Title: Mus musculus Ppp4r2 (Serine/threonine-protein phosphatase 4 regulatory subunit 2) [Q0VGB7]

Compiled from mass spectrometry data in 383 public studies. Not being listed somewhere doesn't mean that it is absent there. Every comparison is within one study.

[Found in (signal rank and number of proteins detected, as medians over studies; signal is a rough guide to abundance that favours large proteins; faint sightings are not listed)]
- E0771 cells [no. 330 of 6000 (1 study)]
- muscle satellite cells [no. 730 of 2700 (1 study)]
- pluripotent stem cells [no. 1200 of 7000 (1 study)]
- blood progenitor cells [no. 1400 of 8300 (1 study)]
- pancreatic cancer organoids [no. 1100 of 5100 (1 study)]
- ML-1 cells [no. 1300 of 7000 (1 study)]
- B16-F10 cells [no. 1400 of 7400 (1 study)]
- MutuDC cells [no. 1400 of 6400 (1 study)]
- lung adenocarcinoma cells [no. 1300 of 5500 (1 study)]
- induced regulatory T cells [no. 1100 of 3800 (1 study)]
- mammary tumor cells [no. 930 of 2700 (1 study)]
- retinal progenitor cells [no. 1200 of 4700 (1 study)]
- Th17 cells [no. 1500 of 6000 (1 study)]
- spermatocytes [no. 1700 of 7000 (1 study)]
- pre-B cells [no. 1100 of 3000 (2 studies, 1000 to 1200)]
- posterior presomitic mesoderm [no. 1700 of 7400 (1 study)]
- anterior presomitic mesoderm [no. 1800 of 7500 (1 study)]
- spinal cord neural stem cells [no. 1500 of 5400 (1 study)]
- NIH-3T3 cells [no. 1500 of 4900 (7 studies, 520 to 2800)]
- kidney medullary cells [no. 1400 of 4200 (1 study)]
- activated B cells [no. 1900 of 7800 (2 studies, 1700 to 2100)]
- somites [no. 1900 of 7500 (1 study)]
- preMegE bone marrow progenitors [no. 1400 of 4200 (1 study)]
- preCFU-E bone marrow progenitors [no. 1400 of 4400 (1 study)]
- BMA3.1A7 cells [no. 1600 of 5500 (1 study)]
- embryo head [no. 1900 of 7400 (1 study)]
- thymus [no. 2000 of 7800 (3 studies, 1100 to 3300)]
- activated splenocytes [no. 1600 of 5000 (1 study)]
- C2C12 myoblasts [no. 940 of 1700 (1 study)]
- round spermatids [no. 1800 of 6100 (2 studies, 1500 to 2100)]
- bone marrow pro/pre-B cells [no. 1500 of 4200 (1 study)]
- hepatoma cells [no. 2100 of 8600 (1 study)]
- mast cells [no. 1900 of 6600 (1 study)]
- head [no. 1800 of 5800 (1 study)]
- immortalized bone marrow-derived macrophages [no. 1700 of 5100 (3 studies, 1500 to 2300)]
- small cell lung cancer cells [no. 1800 of 5700 (1 study)]
- embryonic stem cells [no. 1700 of 5000 (24 studies, middle half 1300 to 1900)]
- neural progenitor cells [no. 1700 of 4600 (2 studies, 1100 to 2200)]
- neural stem cells [no. 1600 of 4000 (3 studies, 1300 to 2300)]
- cytotoxic T cells [no. 2000 of 6600 (5 studies, 1700 to 2400)]
- T cells [no. 2000 of 6100 (3 studies, 1600 to 2100)]
- J774A.1 cells [no. 1900 of 5900 (1 study)]
- CD4+ T cells [no. 2100 of 7100 (7 studies, 1700 to 2900)]
- pancreatic cancer cells [no. 2100 of 7100 (1 study)]
- iKras PDAC cells [no. 1800 of 5100 (1 study)]
- naive CD8+ T cells [no. 1700 of 4700 (2 studies, 1600 to 1800)]
- cortical neurons (Mus musculus with West Nile virus) [no. 1800 of 4800 (1 study)]
- CD8+ T cells [no. 2000 of 6500 (14 studies, middle half 1600 to 2300)]
- Th2 cells [no. 2200 of 7200 (2 studies, 1700 to 2600)]
- LLC cells [no. 1900 of 5500 (1 study)]
- Ba/F3 cells [no. 1800 of 4900 (3 studies, 1400 to 1800)]
- muscle stem cells [no. 2000 of 5900 (2 studies, 1700 to 2200)]
- neocortex [no. 1900 of 5100 (1 study)]
- Hoxb8-FL cells [no. 1300 of 2600 (1 study)]
- CLU177 cells [no. 1700 of 4100 (1 study)]
- natural killer cells [no. 1800 of 4600 (1 study)]
- GT1-7 cells [no. 1700 of 4200 (1 study)]
- mIMCD-3 cells [no. 1900 of 5100 (2 studies, 1600 to 2200)]
- oocytes [no. 1800 of 4700 (2 studies, 1700 to 2000)]
- B cells [no. 2100 of 6000 (3 studies, 1200 to 2200)]
- spermatogonia [no. 2100 of 5900 (2 studies, 2000 to 2200)]
- Pfa1 cells [no. 1700 of 4100 (1 study)]
- podocytes [no. 2300 of 7400 (1 study)]
- KPK cells [no. 1600 of 3700 (1 study)]
- AML cells [no. 2000 of 5600 (1 study)]
- B16 cells [no. 2100 of 5600 (1 study)]
- MH22a cells [no. 2200 of 6300 (1 study)]
- NCU10K cells [no. 1700 of 3600 (1 study)]
- cardiac outflow tract [no. 2200 of 6200 (1 study)]
- cortical neurons [no. 2200 of 6200 (4 studies, 1000 to 3100)]
- gastruloids [no. 2000 of 5000 (1 study)]
- neuroblastoma tumor [no. 2600 of 8200 (2 studies, 1700 to 3500)]
- lineage-negative bone marrow cells [no. 1800 of 4000 (1 study)]
- spleen B cells [no. 2300 of 5900 (2 studies, 2100 to 2500)]
- IMG microglial cells [no. 2600 of 7700 (2 studies, 2400 to 2900)]
- tenocytes [no. 2400 of 6200 (1 study)]
- spleen [no. 2500 of 7000 (10 studies, middle half 2100 to 2900)]
- cortical GFP-negative cells [no. 2100 of 4700 (1 study)]
- primary myoblasts [no. 2200 of 5000 (2 studies, 1900 to 2400)]
- ovary [no. 2500 of 6900 (2 studies, 1800 to 3200)]
- colon (Mus musculus with Citrobacter rodentium) [no. 2100 of 4700 (1 study)]
- CGR8 cells [no. 2400 of 6000 (1 study)]
- testis [no. 2300 of 5900 (7 studies, 1500 to 4000)]
- renal proximal tubule cells [no. 1400 of 2000 (1 study)]
- spinal cord macrophages [no. 2800 of 8400 (1 study)]
- marginal zone B cells [no. 2200 of 4900 (1 study)]
- leukemia stem cells [no. 2400 of 6100 (2 studies)]
- splenic marginal zone B cells [no. 2200 of 4900 (1 study)]
- embryonic fibroblasts [no. 2500 of 6400 (21 studies, middle half 1800 to 2900)]
- lymph node T cells [no. 2600 of 7000 (1 study)]
- MEF cells [no. 2300 of 5100 (1 study)]
- forebrain excitatory neurons [no. 2200 of 4700 (1 study)]
- colon epithelial cells [no. 2600 of 6800 (3 studies, 2100 to 3200)]
- hematopoietic progenitor cells [no. 2600 of 6600 (1 study)]
- embryonic cerebral cortex [no. 2500 of 6200 (2 studies, 2400 to 2600)]
- peritoneal exudate cells [no. 2200 of 4700 (1 study)]
- RAW264.7 cells [no. 2400 of 5300 (3 studies, 1800 to 2500)]
- KP-1 cells [no. 2000 of 3600 (1 study)]
- hepatocytes [no. 2600 of 6600 (3 studies, 2400 to 3300)]
- Paneth cells [no. 2200 of 4600 (1 study)]
- bone marrow-derived macrophages [no. 2600 of 6200 (8 studies, middle half 2300 to 3200)]
- pancreatic islets [no. 2800 of 7200 (4 studies, 2700 to 3200)]
- lung tumor [no. 2300 of 5000 (2 studies, 1400 to 3200)]
- embryo [no. 2400 of 5400 (2 studies, 2000 to 2800)]
- jejunum [no. 2700 of 6700 (2 studies, 2000 to 3400)]
- MPC3 cells [no. 1700 of 2500 (1 study)]
- spinal cord stem cell cultures [no. 2900 of 7700 (1 study)]
- bone marrow monocytes [no. 2200 of 4100 (1 study)]
- retina [no. 2300 of 4800 (7 studies, 1900 to 4200)]
- AML12 cells [no. 2200 of 4100 (3 studies, 1500 to 2200)]
- Paneth cells (Mus musculus with Salmonella enterica) [no. 2300 of 4600 (1 study)]
- BV-2 cells [no. 2700 of 6200 (3 studies, 850 to 3000)]
- LM3 cells [no. 2600 of 5800 (1 study)]
- Hepa 1-6 cells [no. 2700 of 6100 (2 studies, 2000 to 3400)]
- Hoxb8 progenitor cells [no. 2400 of 4800 (1 study)]
- MIN6 cells [no. 2600 of 5600 (2 studies, 1700 to 3500)]
- forebrain [no. 3000 of 7600 (1 study)]
- Hoxb8-derived macrophages [no. 2300 of 4300 (1 study)]
- microglia [no. 2800 of 6100 (8 studies, middle half 2100 to 3000)]
- macrophages [no. 2600 of 5500 (2 studies, 2200 to 3000)]
- fetal liver HSPCs [no. 2000 of 3300 (1 study)]
- peritoneal mast cells [no. 2500 of 4700 (1 study)]
- alveolar type 2 cells [no. 2200 of 3700 (1 study)]
- blastocyst [no. 2400 of 4400 (3 studies, 1700 to 2800)]
- spleen T cells [no. 2100 of 3300 (1 study)]
- T-cell blasts [no. 2400 of 4100 (1 study)]
- inhibitory forebrain neurons [no. 2300 of 3800 (1 study)]
- fibroblasts [no. 3000 of 6400 (2 studies, 2100 to 3800)]
- morula [no. 2400 of 4300 (2 studies, 1800 to 3100)]
- naive CD4+ T cells [no. 2400 of 4200 (2 studies, 2000 to 2900)]
- peritoneal macrophages [no. 3100 of 6800 (1 study)]
- blood basophils [no. 2300 of 3700 (1 study)]
- Neuro-2a cells [no. 3200 of 6900 (3 studies, 2100 to 3200)]
- bEnd.3 cells [no. 2800 of 5300 (2 studies)]
- intestinal organoids [no. 2600 of 4600 (3 studies, 1500 to 2600)]
- astrocytes [no. 3200 of 6800 (2 studies, 2600 to 3800)]
- pancreatic epithelial cells [no. 2800 of 5400 (1 study)]
- lung neutrophils [no. 2500 of 4000 (2 studies, 2300 to 2600)]
- diaphragm [no. 3100 of 6100 (1 study)]
- lung fibroblasts [no. 3300 of 7100 (1 study)]
- bone marrow inflammatory monocytes [no. 3200 of 6700 (1 study)]
- γδT17 cells [no. 3100 of 6100 (1 study)]
- cancer-associated fibroblasts [no. 2900 of 5500 (1 study)]
- neural retina [no. 3100 of 6200 (2 studies, 2900 to 3400)]
- cultured microglia [no. 3300 of 7000 (1 study)]
- brain endothelial cells [no. 3000 of 5500 (3 studies, 2900 to 4900)]
- glomerular endothelial cells [no. 2500 of 4000 (1 study)]
- cerebral cortex [no. 3500 of 7700 (2 studies, 2400 to 4700)]
- C2C12 cells [no. 3100 of 6100 (2 studies, 2900 to 3400)]
- glomeruli [no. 4000 of 9700 (1 study)]
- heart [no. 2900 of 4900 (3 studies, 1600 to 4100)]
- pericytes [no. 2900 of 5000 (1 study)]
- glomerulus [no. 3300 of 6300 (3 studies, 2200 to 4000)]
- intestine [no. 3700 of 7800 (2 studies, 3400 to 4000)]
- femur [no. 3300 of 6200 (1 study)]
- activated CD4+ T cells [no. 2900 of 4600 (2 studies, 2800 to 2900)]
- immortalized macrophages [no. 3000 of 4900 (1 study)]
- colon [no. 4000 of 8800 (3 studies, 4000 to 4200)]
- liver [no. 3300 of 5900 (41 studies, middle half 2700 to 3900)]
- paw skin [no. 3600 of 6900 (2 studies, 3500 to 3600)]
- small intestine [no. 3300 of 6000 (2 studies, 3000 to 3700)]
- calvaria [no. 2900 of 4600 (1 study)]
- intestinal epithelial cells [no. 3800 of 7300 (1 study)]
- calvarial osteoblasts [no. 3100 of 4800 (1 study)]
- kidney tubules [no. 3500 of 6100 (2 studies, 3400 to 3500)]
- hippocampal neurons [no. 4000 of 8000 (1 study)]
- lung [no. 3600 of 6600 (7 studies, 2400 to 5600)]
- bone marrow [no. 3900 of 7600 (2 studies, 3700 to 4100)]
- kidney glomerulus [no. 4200 of 8800 (1 study)]
- preosteoclasts [no. 3400 of 5600 (1 study)]
- splenic red pulp macrophages [no. 3700 of 6400 (1 study)]
- gonadal white adipocytes [no. 4000 of 7600 (1 study)]
- skin fibroblasts [no. 3400 of 5400 (1 study)]
- ileum [no. 3600 of 6100 (1 study)]
- forearm bone [no. 3700 of 6400 (1 study)]
- brown adipose tissue [no. 3500 of 5400 (4 studies, 2400 to 4600)]
- distal colon [no. 3700 of 6000 (1 study)]
- proximal colon [no. 3700 of 5900 (1 study)]
- adipose tissue [no. 3900 of 6500 (1 study)]
- kidney [no. 3900 of 6300 (12 studies, middle half 2900 to 4000)]
- mini-oocytes [no. 3800 of 6000 (1 study)]
- pelvis [no. 3800 of 6100 (1 study)]
- large intestine [no. 4200 of 7300 (1 study)]
- cortex [no. 4100 of 6700 (1 study)]
- hippocampus [no. 4100 of 6800 (5 studies, 3100 to 5500)]
- liver sinusoidal endothelial cells [no. 4100 of 6500 (1 study)]
- epididymal white adipose tissue [no. 3900 of 6100 (2 studies, 2900 to 5000)]
- NSC-34 cells [no. 4100 of 6300 (1 study)]
- dorsal root ganglion [no. 4900 of 8800 (2 studies, 4600 to 5200)]
- cerebellum [no. 4300 of 6700 (2 studies, 3900 to 4700)]
- N9 microglia [no. 4300 of 6300 (1 study)]
- skeletal muscle [no. 4800 of 7500 (2 studies, 3700 to 5900)]
- brain [no. 4900 of 7700 (8 studies, middle half 4000 to 5400)]
- subcutaneous adipose tissue [no. 5300 of 8700 (1 study)]
- visceral adipose tissue [no. 5300 of 8700 (1 study)]
- mammary xenograft tumor (Homo sapiens with Mus musculus) [no. 5300 of 8300 (1 study)]
- thoracic aorta [no. 5300 of 7900 (1 study)]
- striatum [no. 5500 of 8300 (2 studies, 5300 to 5700)]
- thalamus [no. 5700 of 8800 (1 study)]

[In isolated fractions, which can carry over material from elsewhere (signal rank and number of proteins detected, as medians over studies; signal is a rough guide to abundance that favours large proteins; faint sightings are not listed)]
- pancreas, soluble fraction [no. 920 of 4000 (1 study)]
- stem cells, chromatin [no. 1300 of 4600 (1 study)]
- bone marrow, cytoplasm [no. 1700 of 7300 (1 study)]
- kidney, nuclear extract [no. 2100 of 7200 (1 study)]

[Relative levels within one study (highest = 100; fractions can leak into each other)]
- thymus 100, spleen 24
- blastocyst 100, MII oocytes 88, morula 69, late 1-cell embryo 49, down to 8-cell embryo 42
- microglia 100, BV-2 cells 57, cultured microglia 29
- paw skin 100, dorsal root ganglion 52, sciatic nerve 49, dorsal spinal cord 30
- fractions of neural stem cells: cytosol 100, whole 45, nucleus 8

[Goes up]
- secreted proteins in concentrated culture supernatant of mouse 9091 pancreatic cancer cells | trametinib plus nintedanib (3 days) vs untreated | 2.5x (n=3)
- secreted proteins in concentrated culture supernatant of mouse 9091 pancreatic cancer cells | trametinib plus nintedanib (7 days) vs untreated | 2.8x (n=3)
- primary B cells from mouse lymph nodes | activated vs naive | 1.8x (n=3)
- B cells purified from lymph nodes of adult C57BL/6 mice | anti-CD40 (40 h) vs naive | 1.6x (n=3)
- B cells purified from lymph nodes of adult C57BL/6 mice | anti-CD40 + IL-4 (40 h) vs naive | 1.6x (n=3)
- B cells purified from lymph nodes of adult C57BL/6 mice | anti-IgM (40 h) vs naive | 2.1x (n=3)
- B cells purified from lymph nodes of adult C57BL/6 mice | anti-IgM + anti-CD40 (40 h) vs naive | 2.1x (n=3); this study has 2 more such comparisons
- blastocysts from C57BL/6J female x PWK/PhJ male mice, cultured in vitro from 8-cell embryos vs full-grown oocytes of C57BL/6J female mice | blastocyst vs full-grown oocyte | quantified only in Blastocyst (n=2)
- ex vivo lumbar dorsal root ganglia of adult male C57BL/6 mice | SCF (1 h) vs vehicle | 1.5x (n=5)
- immortalized mouse macrophages (wild type) | LPS (6 h) vs untreated | 2.3x (n=3)
- immortalized mouse macrophages (wild type) | LPS (24 h) vs untreated | 1.9x (n=3)
- immortalized mouse macrophages with CRISPR MARCKS knockout | LPS (24 h) vs untreated, in MARCKS knockout cells | 1.8x (n=3)
- kidney of adult male C57BL/6 mice | sepsis-associated acute kidney injury vs sepsis without kidney injury, both 24 h after LPS | 1.8x (n=6)
- oocyte-like cells (mini-oocytes) induced in culture from mouse embryonic stem cells vs fully grown oocytes collected from ovaries of mice | 4F mini-oocytes (day 21) vs in vivo fully grown oocytes | 2x (n=3)
- oocyte-like cells (mini-oocytes) induced in culture from mouse embryonic stem cells vs fully grown oocytes collected from ovaries of mice | 8F mini-oocytes (day 21) vs in vivo fully grown oocytes | 1.7x (n=3)

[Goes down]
- splenic CD23+ B cells from mice, purified and stimulated in vitro | TLR9 ligand added vs none, in wild-type B cells stimulated with anti-IgM and anti-CD40 | 1.5x (n=4)
- splenic CD23+ B cells from mice, purified and stimulated in vitro | TLR9 ligand added vs none, in Rock1 knockout B cells stimulated with anti-IgM and anti-CD40 | 1.4x (n=4)
- mouse embryonic fibroblasts and early iPSC colonies during reprogramming with Yamanaka factors | CYLD-deficient vs wild-type, day 4 of reprogramming | 1.5x (n=3)
- neutrophils differentiated from mouse Hoxb8 cells for 4 days vs mouse Hoxb8 cell-derived progenitors, before differentiation | day 4 neutrophils vs day 0 progenitors, control cells | 4.8x (n=3)
- mini-gut organoids grown from mouse Lgr5+ intestinal stem cells in Matrigel | differentiated enterocyte-like state (Wnt inhibition with IWP-2) vs crypt-like state (Wnt stimulation with CHIR99021) | 1.7x (n=3)
- mini-gut organoids grown in Matrigel from mouse Lgr5+ intestinal stem cells | differentiated (Wnt inhibition, IWP-2) vs crypt-like (Wnt stimulation, CHIR99021) | 1.7x (n=3)
- kidney of C57BL/6J mice | 4 weeks vs 1 week of age | 1.9x (n=10)
- liver of mice | HPRT1 DsiRNA lipid nanoparticles vs no lipid nanoparticles, LDLR knockout | 1.8x (n=3)
- mouse embryonic fibroblast (MEF) cells | osmotic stress (sucrose 450 mosm/L, 24 h) vs control medium, both mock transfected | 1.9x (n=5)
- mouse embryonic fibroblast (MEF) cells | osmotic stress (sucrose 450 mosm/L, 24 h) vs control medium, both Bpgm knockdown | 1.5x (n=5)
- neocortex lysate of CD-1 mice | E15.5 vs E14 | 1.7x (n=3)
- mouse NIH/3T3 fibroblasts | cycloheximide vs control | 1.6x (n=4)
- oocytes isolated from mouse ovaries | postnatal day 5 vs day 2 | 1.5x (n=6)
- oocytes isolated from mouse ovaries | postnatal day 15 vs day 10 | 2.1x (n=6)

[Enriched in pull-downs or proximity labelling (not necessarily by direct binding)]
- microcystin-LR bead pull-downs from mouse embryonic fibroblasts | microcystin-LR beads vs empty beads, double knockout cells | 5.7x (n=3)

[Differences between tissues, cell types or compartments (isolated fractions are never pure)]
- mouse neural stem cells | nucleus vs whole cell input | 5.6x lower (n=4)
- mouse neural stem cells | nucleus vs cytosol | 13x lower (n=4)
- Mus musculus | outer nuclear layer vs photoreceptor segments, in control mice | 23x higher (n=6)
- Mus musculus | thymus vs spleen | 3.3x higher (n=3)

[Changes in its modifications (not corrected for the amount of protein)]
- S218 phosphorylation (Q0VGB7): mouse Ba/F3 pro-B cells expressing JAK2 | JAK2 V617F vs wild-type JAK2, both untreated | quantified only in V617F untreated (n=4)
- S226 phosphorylation (Q0VGB7): 3T3-L1 adipocytes differentiated in culture from fibroblasts | insulin stimulation vs no insulin, both untreated | 2.1x higher (n=4)
- S226 phosphorylation (Q0VGB7): mouse 3T3-L1 adipocytes differentiated in culture | insulin (100 nM, 10 min) vs no insulin, in control cells | 3x higher (n=6)
- S226 phosphorylation (Q0VGB7): mouse 3T3-L1 adipocytes differentiated in culture | insulin (100 nM, 10 min) vs no insulin, in dexamethasone-treated cells | 3.2x higher (n=4)
- S226 phosphorylation (Q0VGB7): mouse 3T3-L1 adipocytes differentiated in culture | insulin (100 nM, 10 min) vs no insulin, in MPQ-treated cells | 3.5x higher (n=4)
- S226 phosphorylation (Q0VGB7): mouse 3T3-L1 adipocytes differentiated in culture | insulin (100 nM, 10 min) vs no insulin, in antimycin A-treated cells | 2.1x higher (n=4); this study has 2 more such comparisons
- S226 phosphorylation (Q0VGB7): mouse Ba/F3 pro-B cells expressing JAK2 | JAK2 V617F vs wild-type JAK2, both untreated | 2.7x higher (n=4)
- S226 phosphorylation (Q0VGB7): mouse Ba/F3 pro-B cells expressing JAK2 | EPO vs untreated, wild-type JAK2 | 3.7x higher (n=4)
- S226 phosphorylation (Q0VGB7): mouse Ba/F3 pro-B cells expressing JAK2 | ruxolitinib and EPO vs EPO alone, wild-type JAK2 | 2.8x lower (n=4)
- S226 phosphorylation (Q0VGB7): mouse Ba/F3 cells expressing FLT3-ITD with the insertion in the juxtamembrane domain | quizartinib (24 h) vs untreated | 1.6x lower (n=4)